Title: Kinesin family member 21A (Kif21a), Rattus norvegicus [D3ZCG2]

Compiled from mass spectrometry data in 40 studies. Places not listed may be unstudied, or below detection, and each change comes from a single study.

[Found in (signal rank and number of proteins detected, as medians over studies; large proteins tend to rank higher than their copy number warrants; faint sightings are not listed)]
- neurointermediate lobe of pituitary  rank 510 of 7400 (2 studies, 460 to 550)
- trigeminal ganglion  rank 440 of 4800 (1 study)
- nucleus accumbens  rank 530 of 5900 (2 studies, 460 to 610)
- medial amygdala  rank 530 of 4500 (1 study)
- medial prefrontal cortex  rank 730 of 4500 (1 study)
- frontal cortex  rank 880 of 5800 (2 studies, 840 to 920)
- neocortex  rank 760 of 3300 (1 study)
- hippocampus  rank 940 of 4200 (8 studies, middle half 740 to 1200)
- spinal cord  rank 1300 of 6700 (2 studies, 1200 to 1300)
- cerebellar white matter  rank 1100 of 4900 (1 study)
- cortical neurons  rank 1200 of 4700 (1 study)
- INS-1 cells  rank 1400 of 5000 (1 study)
- heart primordium  rank 1700 of 7200 (1 study)
- brain  rank 1200 of 3300 (5 studies, 590 to 1800)
- cerebellum molecular layer  rank 1500 of 5100 (1 study)
- spinal dorsal horn  rank 840 of 1700 (1 study)
- cerebral cortex  rank 1400 of 3900 (1 study)
- cultured neuronal cells  rank 2100 of 6300 (1 study)
- INS-1E cells  rank 2800 of 10000 (1 study)
- Sertoli cells  rank 2400 of 4400 (1 study)
- oligodendrocyte precursor cells  rank 2200 of 3400 (1 study)
- RCS cells  rank 2200 of 3400 (1 study)
- submandibular gland  rank 2600 of 4700 (1 study)
- primitive heart tube  rank 3300 of 7100 (1 study)
- kidney  rank 3500 of 7300 (3 studies, 3500 to 3700)
- heart  rank 4100 of 6400 (3 studies, 2900 to 4100)

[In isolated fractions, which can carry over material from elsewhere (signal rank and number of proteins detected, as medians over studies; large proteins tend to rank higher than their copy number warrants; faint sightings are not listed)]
- hippocampus, synaptoneurosomes  rank 650 of 3800 (1 study)
- frontal cortex, synaptosomes  rank 920 of 6700 (1 study)
- INS-1E cells, cytoplasm  rank 1300 of 6800 (1 study)

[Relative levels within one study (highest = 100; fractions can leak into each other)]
- fractions of INS-1E cells: cytoplasm 100, whole 29, membranes 8, nucleus 6

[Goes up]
- angiotumoroid (tumor cells plus microvascular fragments) vs microvascular fragment spheroid — angiotumoroids of primary rat breast tumor cells co-cultured with adipose-derived microvascular fragments in low-attachment culture vs spheroids of rat adipose-derived microvascular fragments grown in low-attachment culture — 1.6× (n=4)

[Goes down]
- MCAO with 7 days reperfusion vs sham — right cerebral cortex of adult rats — 1.5× (n=4)
- Torin1 vs untreated, wild type — rat RCS chondrosarcoma cells — 2.1× (n=4)
- Torin1 vs untreated, Fam134a knockout — rat RCS chondrosarcoma cells — 1.6× (n=4)

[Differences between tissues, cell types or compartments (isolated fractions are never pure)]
- cytoplasm vs total lysate — Rattus norvegicus INS-1E cells — 2.4× higher (n=3)
- membrane fraction vs total lysate — Rattus norvegicus INS-1E cells — 4.4× lower (n=3)
- nucleus vs total lysate — Rattus norvegicus INS-1E cells — 5.2× lower (n=3)